**Rattus norvegicus Tecpr1, Tectonin beta-propeller repeat-containing protein 1**

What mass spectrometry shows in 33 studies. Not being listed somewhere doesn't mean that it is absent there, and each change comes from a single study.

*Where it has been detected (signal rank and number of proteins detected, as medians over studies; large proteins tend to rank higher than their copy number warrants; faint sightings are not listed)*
  lateral septum; rank 850 of 3800 (1 study)
  hippocampus; rank 1600 of 4800 (7 studies, 1200 to 2200)
  frontal cortex; rank 1800 of 5800 (2 studies, 1200 to 2400)
  medial amygdala; rank 1700 of 4500 (1 study)
  cerebellum molecular layer; rank 1800 of 5100 (1 study)
  cerebral cortex; rank 1800 of 3900 (1 study)
  neocortex; rank 1700 of 3300 (1 study)
  medial prefrontal cortex; rank 2000 of 4500 (1 study)
  spinal cord; rank 2400 of 6200 (3 studies, 93 to 4200)
  cerebellar white matter; rank 2300 of 4900 (1 study)
  brain; rank 2000 of 3500 (5 studies, 1700 to 3300)
  neurointermediate lobe of pituitary; rank 3300 of 7400 (2 studies, 2900 to 3800)
  NR8383 cells; rank 3400 of 6000 (1 study)
  nucleus accumbens; rank 3400 of 5900 (2 studies, 2100 to 4700)
  INS-1E cells; rank 4600 of 10000 (1 study)
  INS-1 cells; rank 3400 of 5000 (1 study)
  heart; rank 4300 of 6500 (2 studies)

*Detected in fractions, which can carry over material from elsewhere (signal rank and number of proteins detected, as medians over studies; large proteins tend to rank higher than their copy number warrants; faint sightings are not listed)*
  brain, synaptic vesicles; rank 150 of 2300 (2 studies, 98 to 190)
  frontal cortex, synaptosomes; rank 1300 of 6700 (1 study)
  hippocampus, synaptoneurosomes; rank 960 of 3800 (1 study)

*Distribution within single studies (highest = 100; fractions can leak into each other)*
  fractions of INS-1E cells: cytoplasm 100, whole 43, nucleus 16, membranes 6

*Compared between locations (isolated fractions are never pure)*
  Rattus norvegicus brain | synaptic vesicle fraction vs synaptosome fraction | 16-fold higher (n=3)
  Rattus norvegicus INS-1E cells | cytoplasm vs total lysate | 1.8-fold higher (n=3)
  Rattus norvegicus INS-1E cells | membrane fraction vs total lysate | 9.2-fold lower (n=3)
  Rattus norvegicus INS-1E cells | nucleus vs total lysate | 2.7-fold lower (n=3)

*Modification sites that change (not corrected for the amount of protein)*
  S388 phosphorylation (Q3ZBA0): differentiated rat L6 myotubes | DNP vs untreated | 4.2-fold higher (n=4)